LPC 14:0

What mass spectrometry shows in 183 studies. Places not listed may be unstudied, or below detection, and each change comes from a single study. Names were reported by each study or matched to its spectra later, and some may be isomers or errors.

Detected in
- blood plasma (Homo sapiens): 33 studies
- blood serum (Homo sapiens): 15 studies
- blood plasma (Mus musculus): 14 studies
- liver (Mus musculus): 9 studies
- blood serum (Mus musculus): 9 studies
- blood plasma (Rattus norvegicus): 6 studies
- cerebral cortex (Mus musculus): 4 studies
- feces (Homo sapiens): 3 studies
- feces (Mus musculus): 3 studies
- skeletal muscle (Mus musculus): 3 studies
- retina (Mus musculus): 3 studies
- sciatic nerve (Mus musculus): 3 studies
- lung (Mus musculus): 3 studies
- cecal contents (Mus musculus): 3 studies
- blood serum (Rattus norvegicus): 3 studies
- head (Drosophila melanogaster): 2 studies
- breast cancer cell lines (Homo sapiens): 2 studies
- liver cancer cell lines (Homo sapiens): 2 studies
- stomach cancer cell lines (Homo sapiens): 2 studies
- urinary tract cancer cells (Homo sapiens): 2 studies
- Huh-7 Lok cells (Homo sapiens): 2 studies
- liver (Homo sapiens): 2 studies
- breast milk (Homo sapiens): 2 studies
- umbilical cord blood plasma (Homo sapiens): 2 studies
- blood (Homo sapiens): 2 studies
- left ventricle (Homo sapiens): 2 studies
- HT-1080 cells (Homo sapiens): 2 studies
- ear skin (Mus musculus): 2 studies
- kidney (Mus musculus): 2 studies
- small intestine contents (Mus musculus): 2 studies
- basal ganglia (Mus musculus): 2 studies
- cerebellum (Mus musculus): 2 studies
- hippocampus (Mus musculus): 2 studies
- hypothalamus (Mus musculus): 2 studies
- medulla (Mus musculus): 2 studies
- midbrain (Mus musculus): 2 studies
- olfactory bulb (Mus musculus): 2 studies
- pons (Mus musculus): 2 studies
- thalamus (Mus musculus): 2 studies
- lung airways (Mus musculus): 2 studies
- liver (Rattus norvegicus): 2 studies
- colon (Rattus norvegicus): 2 studies
- cultured cells (Trypanosoma brucei brucei): 2 studies
- eggs (Aedes albopictus): 1 study
- bulb (Allium sativum): 1 study
- follicular fluid (Bos taurus): 1 study
- blood serum (Bos taurus): 1 study
- duodenum (Canis lupus familiaris): 1 study
- ileum (Canis lupus familiaris): 1 study
- blood plasma (Canis lupus familiaris): 1 study
- mother bulb (Corydalis yanhusuo): 1 study
- son bulb (Corydalis yanhusuo): 1 study
- skeletal muscle (Danio rerio): 1 study
- fruit (Eriobotrya japonica): 1 study
- fruit (Fragaria x ananassa): 1 study
- autonomic ganglia cancer cell lines (Homo sapiens): 1 study
- biliary tract cancer cell lines (Homo sapiens): 1 study
- bone cancer cell lines (Homo sapiens): 1 study
- central nervous system cancer cell lines (Homo sapiens): 1 study
- endometrium cancer cell lines (Homo sapiens): 1 study
- haematopoietic and lymphoid cancer cell lines (Homo sapiens): 1 study
- kidney cancer cell lines (Homo sapiens): 1 study
- large intestine cancer cell lines (Homo sapiens): 1 study
- lung cancer cell lines (Homo sapiens): 1 study
- esophagus cancer cell lines (Homo sapiens): 1 study
- ovary cancer cell lines (Homo sapiens): 1 study
- pancreas cancer cell lines (Homo sapiens): 1 study
- pleura cancer cell lines (Homo sapiens): 1 study
- prostate cancer cell lines (Homo sapiens): 1 study
- salivary gland cancer cell lines (Homo sapiens): 1 study
- skin cancer cell lines (Homo sapiens): 1 study
- soft tissue cancer cell lines (Homo sapiens): 1 study
- thyroid cancer cells (Homo sapiens): 1 study
- upper aerodigestive tract cancer cell lines (Homo sapiens): 1 study
- HEK293 cells (Homo sapiens): 1 study
- urine (Homo sapiens): 1 study
- dried blood spots (Homo sapiens): 1 study
- GSC 8-11 cells (Homo sapiens): 1 study
- pancreatic cyst fluid (Homo sapiens): 1 study
- skeletal muscle (Homo sapiens): 1 study
- muscle (Homo sapiens): 1 study
- B-cell lymphoma cell lines (Homo sapiens): 1 study
- Ewing sarcoma cell lines (Homo sapiens): 1 study
- T-cell lymphoma cell lines (Homo sapiens): 1 study
- bile duct cancer cell lines (Homo sapiens): 1 study
- chondrosarcoma cell lines (Homo sapiens): 1 study
- colorectal cancer cell lines (Homo sapiens): 1 study
- endometrial cancer cell lines (Homo sapiens): 1 study
- esophageal cancer cell lines (Homo sapiens): 1 study
- glioma cells (Homo sapiens): 1 study
- NSCLC cell lines (Homo sapiens): 1 study
- small cell lung cancer cells (Homo sapiens): 1 study
- Burkitt lymphoma cell lines (Homo sapiens): 1 study
- Hodgkin lymphoma cell lines (Homo sapiens): 1 study
- medulloblastoma cell lines (Homo sapiens): 1 study
- melanoma cell lines (Homo sapiens): 1 study
- mesothelioma cell lines (Homo sapiens): 1 study
- neuroblastoma cell lines (Homo sapiens): 1 study
- ovarian cancer cell lines (Homo sapiens): 1 study
- soft tissue sarcoma cells (Homo sapiens): 1 study
- upper aerodigestive cancer cells (Homo sapiens): 1 study
- K562 cells (Homo sapiens): 1 study
- iPSC-derived cardiomyocytes (Homo sapiens): 1 study
- dedifferentiated liposarcoma cells (Homo sapiens): 1 study
- subcutaneous adipose tissue (Homo sapiens): 1 study
- visceral adipose tissue (Homo sapiens): 1 study
- jejunum lumen (Homo sapiens): 1 study
- esophagus (Homo sapiens): 1 study
- 22Rv1 cells (Homo sapiens): 1 study
- induced pluripotent stem cells (Homo sapiens): 1 study
- pluripotent stem cells (Homo sapiens): 1 study
- definitive endoderm (Homo sapiens): 1 study
- anterior foregut endoderm (Homo sapiens): 1 study
- lung progenitor cells (Homo sapiens): 1 study
- cord blood plasma (Homo sapiens): 1 study
- bone (Homo sapiens): 1 study
- brain organoids (Homo sapiens): 1 study
- saliva (Homo sapiens): 1 study
- superior frontal grey matter (Homo sapiens): 1 study
- superior frontal white matter (Homo sapiens): 1 study
- superior parietal grey matter (Homo sapiens): 1 study
- superior parietal white matter (Homo sapiens): 1 study
- thyroid (Homo sapiens): 1 study
- A375 cells (Homo sapiens): 1 study
- MDA-MB-231 cells (Homo sapiens): 1 study
- aortic valve (Homo sapiens): 1 study
- U2OS cells (Homo sapiens): 1 study
- MCF-7 cells (Homo sapiens): 1 study
- A549 cells (Homo sapiens): 1 study
- MIA PaCa-2 cells (Homo sapiens): 1 study
- Hep3B cells (Homo sapiens): 1 study
- RCC4 cells (Homo sapiens): 1 study
- liver (Macaca fascicularis): 1 study
- hepatic portal vein serum (Macaca fascicularis): 1 study
- blood plasma (Mesocricetus auratus): 1 study
- whole animal (Metacarcinus magister): 1 study
- C2C12 cells (Mus musculus): 1 study
- adrenal gland (Mus musculus): 1 study
- brown adipose tissue (Mus musculus): 1 study
- embryonic fibroblasts (Mus musculus): 1 study
- embryonic stem cells (Mus musculus): 1 study
- induced pluripotent stem cells (Mus musculus): 1 study
- gastric antrum (Mus musculus): 1 study
- gastric corpus (Mus musculus): 1 study
- dorsal root ganglion (Mus musculus): 1 study
- macrophages (Mus musculus): 1 study
- heart (Mus musculus): 1 study
- epididymal adipose tissue (Mus musculus): 1 study
- cecum (Mus musculus): 1 study
- cecum (Mus musculus with Bacteroides thetaiotaomicron): 1 study
- bone marrow-derived macrophages (Mus musculus): 1 study
- cecal contents (Mus musculus with Eggerthella lenta): 1 study
- large intestine contents (Mus musculus): 1 study
- large intestine contents (Mus musculus with Eggerthella lenta): 1 study
- small intestine contents (Mus musculus with Eggerthella lenta): 1 study
- blood serum (Mus musculus with Toxoplasma gondii): 1 study
- lung (Mus musculus with Mycobacterium tuberculosis): 1 study
- KPC cells (Mus musculus): 1 study
- stomach contents (Mus musculus): 1 study
- proximal small intestine contents (Mus musculus): 1 study
- mid small intestine contents (Mus musculus): 1 study
- distal small intestine contents (Mus musculus): 1 study
- heart ventricle (Mus musculus): 1 study
- CD4+ T cells (Mus musculus): 1 study
- portal vein plasma (Mus musculus): 1 study
- CD8+ T cells (Mus musculus): 1 study
- leaf (Ocimum basilicum): 1 study
- blood serum (Oncorhynchus mykiss): 1 study
- supraspinatus muscle (Rattus norvegicus): 1 study
- distal colon (Rattus norvegicus): 1 study
- intestinal neoplasm (Rattus norvegicus): 1 study
- hippocampus (Rattus norvegicus): 1 study
- cortex (Rattus norvegicus): 1 study
- hypothalamus (Rattus norvegicus): 1 study
- gastrocnemius muscle (Rattus norvegicus): 1 study
- skeletal muscle (vastus lateralis) (Rattus norvegicus): 1 study
- heart (Rattus norvegicus): 1 study
- kidney (Rattus norvegicus): 1 study
- adrenal gland (Rattus norvegicus): 1 study
- spleen (Rattus norvegicus): 1 study
- ovary (Rattus norvegicus): 1 study
- lung (Rattus norvegicus): 1 study
- small intestine (Rattus norvegicus): 1 study
- brown adipose tissue (Rattus norvegicus): 1 study
- white adipose tissue (Rattus norvegicus): 1 study
- vena cava (Rattus norvegicus): 1 study
- fruit (Solanum lycopersicum): 1 study
- optic chiasm (Xenopus laevis): 1 study
- optic tectum (Xenopus laevis): 1 study
- feces (microbial community with Homo sapiens): 1 study

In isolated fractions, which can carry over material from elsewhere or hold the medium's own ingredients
- corpus luteum, lipid droplets (Bos taurus): 1 study
- endometrial mesenchymal stem cells, culture medium (Homo sapiens): 1 study
- HT-29 cells, culture medium (Homo sapiens): 1 study
- Caco-2 cells, culture medium (Homo sapiens): 1 study
- skeletal muscle, mitochondria (Homo sapiens): 1 study
- culture medium (Homo sapiens): 1 study
- gastric corpus, isolated glands (Mus musculus): 1 study
- skeletal muscle, mitochondria (Mus musculus): 1 study
- blood plasma, lipoprotein fractions (Mus musculus): 1 study
- kidney cortex, mitochondria (Rattus norvegicus): 1 study

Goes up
- tricuspid aortic valve tissue from female patients with fibro-calcific aortic valve disease | fibrotic vs mildly diseased section | 3.2× (n=6)
- tricuspid aortic valve tissue from female patients with fibro-calcific aortic valve disease | calcific vs mildly diseased section | 5× (n=6)
- tricuspid aortic valve tissue from male patients with fibro-calcific aortic valve disease | calcific vs mildly diseased section | 2.5× (n=8)
- bicuspid aortic valve tissue from female patients with fibro-calcific aortic valve disease | calcific vs mildly diseased section | 3.4× (n=4)
- bicuspid aortic valve tissue from male patients with fibro-calcific aortic valve disease | calcific vs mildly diseased section | 3.6× (n=4)
- blood plasma of male C57BL/6 mice | diet reversal to 10% fat vs continued high-fat diet, both with streptozotocin, at 24 weeks | 1.8× (n=9)
- blood plasma of healthy adult volunteers | enteral nutrition diet vs omnivore diet, day 5 | 1.7× (n=9)
- blood plasma of male Wistar rats | diet-induced obesity vs lean | 2.2× (n=4)
- blood plasma of adult male F344 rats | 8 weeks of endurance treadmill training vs 8 weeks sedentary control | 1.6× (n=5)
- plasma of female mice with experimental autoimmune encephalomyelitis | lauric acid-rich diet vs normal chow, both with vehicle | 9.2× (n=9)
- blood plasma of B16F10 melanoma-bearing C57BL/6 mice | low vs high oleic acid diet, both with vehicle | 2.6× (n=6)
- serum of adult male C57BL/6 mice | deoxycholic acid in drinking water vs plain water, both on chow diet | 1.7× (n=11)
- blood serum of male Wistar rats | diet-induced obesity vs lean | 2.4× (n=5)
- bone marrow-derived macrophages differentiated in culture from C57BL/6J mice | TLR2 ligand (48 h) vs untreated | 1.6× (n=4)
- bone marrow-derived macrophages differentiated in culture from C57BL/6J mice | TLR7 ligand (48 h) vs untreated | 2.3× (n=4)
- bone marrow-derived macrophages differentiated in culture from C57BL/6J mice | TLR9 ligand (48 h) vs untreated | 1.9× (n=4)
- bone marrow-derived macrophages from C57BL/6J mice | TLR2 ligand (48 h) vs untreated | 2.6× (n=4)
- bone marrow-derived macrophages from C57BL/6J mice | TLR4 ligand (48 h) vs untreated | 2.5× (n=4)
- bone marrow-derived macrophages from C57BL/6J mice | TLR7 ligand (48 h) vs untreated | 2.8× (n=4)
- bone marrow-derived macrophages from C57BL/6J mice | TLR9 ligand (48 h) vs untreated | 1.8× (n=4)
- bone marrow-derived macrophages from C57BL/6J mice | TLR4 ligand (48 h) vs untreated, in MyD88 knockout | 2.8× (n=4)
- human iPSC-derived brain organoids | PTEN and TP53 knockout vs wild type, both 1 month old | 1.8× (n=5)
- human iPSC-derived brain organoids | PTEN, TP53, CDKN2A and CDKN2B knockout vs wild type, both 1 month old | 2.3× (n=5)
- cecal contents of C57BL/6J mice | high-fat diet (placebo water) vs chow diet | 21× (n=3)
- cecal contents of C57BL/6J mice | metronidazole vs placebo, both on high-fat diet | 9.2× (n=4)
- cecal contents of C57BL/6J mice | vancomycin vs placebo, both on high-fat diet | 16× (n=4)
- cultured bloodstream-form Trypanosoma brucei brucei strain 427 cells | MMV688279 (0.5 µM, 5 h) vs DMSO | 2× (n=4)
- cultured bloodstream-form Trypanosoma brucei brucei strain 427 cells | MMV688776 (0.5 µM, 5 h) vs DMSO | 2.6× (n=3)
- cultured bloodstream-form Trypanosoma brucei brucei strain 427 cells | MMV688796 (0.5 µM, 5 h) vs DMSO | 3× (n=3)
- cultured bloodstream-form Trypanosoma brucei brucei strain 427 cells | MMV688797 (0.5 µM, 5 h) vs DMSO | 2× (n=4); this study has 3 more such comparisons
- distal colon of rats | tumor vs no tumor, without fish oil | 3.2× (n=3)
- ear skin of mice at 8 weeks of age | Spade vs wild type at 8 weeks | 1.5× (n=4)
- ear skin of mice at 10 weeks of age | Spade vs wild type at 10 weeks | 3.5× (n=3)
- stool of healthy adult volunteers | exclusive enteral nutrition diet vs omnivore diet | 3.3× (n=10)
- feces of female C57BL/6J mice bearing subcutaneous tumors | high-cellulose purified diet vs low-fiber purified diet, both with anti-PD-1 | 3.9× (n=6)
- feces of female C57BL/6J mice bearing subcutaneous tumors | high-cellulose purified diet with 1.9% inulin vs low-fiber purified diet, both with anti-PD-1 | 2.6× (n=6)
- feces of female C57BL/6J mice bearing subcutaneous tumors | high-cellulose purified diet with 8% inulin vs low-fiber purified diet, both with anti-PD-1 | 3.4× (n=6)
- left ventricle heart tissue of mice | infarct region 3 h after ischemia/reperfusion vs sham control | 1.6× (n=6)
- left ventricle heart tissue of mice | infarct region 24 h after ischemia/reperfusion vs sham control | 2.7× (n=6)
- left ventricle heart tissue of mice | infarct region 3 days after ischemia/reperfusion vs sham control | 2.4× (n=6)
- left ventricle heart tissue of mice | infarct region 7 days after ischemia/reperfusion vs sham control | 1.7× (n=6); this study has 2 more such comparisons
- liver of female rats | involution day 2 vs lactation day 10 | 1.9× (n=5)
- liver of adult male mice | chronic 10% CCl4 vs olive oil control | 1.6× (n=6)
- lung of adult female BALB/c mice | 4 weeks after Mycobacterium tuberculosis infection vs uninfected | 1.6× (n=6)
- lung of adult female BALB/c mice | 12 weeks after Mycobacterium tuberculosis infection vs uninfected | 1.5× (n=5)
- microdissected lung airways of adult male BALB/c mice | house dust mite sensitization vs saline, filtered air | 1.9× (n=8)
- human A+ erythrocyte cultures (pellets) | Babesia divergens infection vs uninfected | 4.5× (n=4)
- ventricles of approximately 20-week-old female FVB/N mice | dnPI3K transgene (homozygous) vs non-transgenic, females | 1.7× (n=11)

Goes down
- plasma of obese postmenopausal breast cancer survivors on the Ornish diet weight-loss program | 1 month vs baseline on the Ornish diet | 1.6× (n=10)
- plasma of obese postmenopausal breast cancer survivors on the South Beach diet weight-loss program | 1 month vs baseline on the South Beach diet | 1.8× (n=10)
- blood plasma of mice | db/db diabetic vs db/m control | 2.1× (n=5)
- blood plasma of male C57BL/6 mice | high-fat diet vs control diet, at 16 weeks | 1.5× (n=10)
- plasma of 129S1/SvImJ mice from Jackson Laboratory | high-fat diet with placebo vs chow diet | 2.1× (n=4)
- plasma of 129S6/SvEvTac mice from Taconic Farms | high-fat diet with placebo vs chow diet | 2× (n=4)
- blood plasma from people | Wilson disease vs healthy | 2× (n=15)
- blood plasma of female golden Syrian hamsters | SARS-CoV-2 infection vs mock, day 4 | 3.3× (n=5)
- maternal blood plasma from pregnant women | delivery vs first trimester | 1.7× (n=56)
- plasma of pregnant women | delivery vs first trimester | 1.9× (n=44)
- blood plasma of adult intensive care unit patients | septic shock with gram-negative bloodstream infection vs ICU controls | 2.9× (n=21)
- blood plasma of rats fed a high-fat diet vs blood plasma of rats fed a low-fat control diet | high-fat diet vs low-fat control diet, before meal | 2.1× (n=10)
- blood plasma of rats fed a high-fat diet vs blood plasma of rats fed a low-fat control diet | high-fat diet vs low-fat control diet, after meal | 1.9× (n=10)
- blood plasma of adult male FVB/NJ mice | streptozotocin-induced diabetes (16 weeks) vs non-diabetic vehicle | 2.4× (n=6)
- blood plasma of adult human donors | diabetic kidney disease vs healthy control | 1.6× (n=15)
- serum of 250-day-old female mice | high fat diet vs control diet, in Chchd10 S55L mutant mice | 2.7× (n=6)
- in vitro differentiated CD4+ T cells from wild-type C57BL/6 mice | Th17 conditions vs no added cytokines, wild type | 1.9× (n=3)
- dorsal root ganglia of male C57BL/6 mice | high-fat diet vs control diet, at 16 weeks | 1.6× (n=10)
- esophageal biopsy tissue from patients | esophageal adenocarcinoma vs healthy normal esophagus | 3.9× (n=10)
- feces of infants and young children | age 2 months vs birth | 5.7× (n=40)
- feces of infants and young children | age 6 months vs birth | 5.6× (n=40)
- feces of infants and young children | age 24 months vs birth | 31× (n=40)
- feces of adult C57BL/6 mice | specific-pathogen-free microbiota vs germ-free | 3× (n=6)
- heart of male Sprague-Dawley rats | ginseng total secondary saponins (200 mg/kg, 4 weeks) vs untreated, in myocardial ischemia model | 3.9× (n=6)
- human Hep3B cells expressing wild-type PNPLA3 | oleic acid (24 h) vs basal medium, in wild-type PNPLA3 cells | 2.7× (n=12)
- human Hep3B cells expressing PNPLA3(I148M) | oleic acid (24 h) vs basal medium, in PNPLA3(I148M) cells | 3.9× (n=12)
- human K562 cells | 1000 nM methotrexate (24 h) vs vehicle | 3.3× (n=10)
- liver of female rats | involution day 8 vs lactation day 10 | 1.6× (n=5)
- liver of female rats | involution day 10 vs lactation day 10 | 2× (n=4)
- lungs of 10-week-old female WT C57BL/6J mice | ozone (2 ppm, 3 h) vs room air in WT mice | 2.2× (n=8)
- son bulbs of field-grown Corydalis yanhusuo | maturity period vs expansion period | 1.9× (n=3)

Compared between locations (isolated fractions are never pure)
- Homo sapiens | cord blood vs first trimester maternal plasma | 2.1× higher (n=44)
- Mus musculus | gastric corpus vs gastric antrum | 3.4× higher (n=6)
- left ventricle heart tissue of mice | infarct vs remote region 3 days after ischemia/reperfusion | 1.8× higher (n=6)
- Corydalis yanhusuo | son bulb vs mother bulb, expansion period | 1.8× higher (n=3)